rbm6 (Uncharacterized protein rbm6 isoform X1), Danio rerio [A0A8M2BDH1]

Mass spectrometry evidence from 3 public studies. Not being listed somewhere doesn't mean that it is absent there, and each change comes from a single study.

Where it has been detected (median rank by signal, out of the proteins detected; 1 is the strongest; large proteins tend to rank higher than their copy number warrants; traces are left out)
• atrium	#1500 of 5300 (1 study)
• PAC2 cells	#3000 of 6400 (1 study)
• larva	#3700 of 6000 (1 study)

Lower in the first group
• day 28 (late stationary phase) vs day 4 (early exponential phase), in zebrafish PAC2 embryonic cell line cultured cells: 1.6-fold (n=3)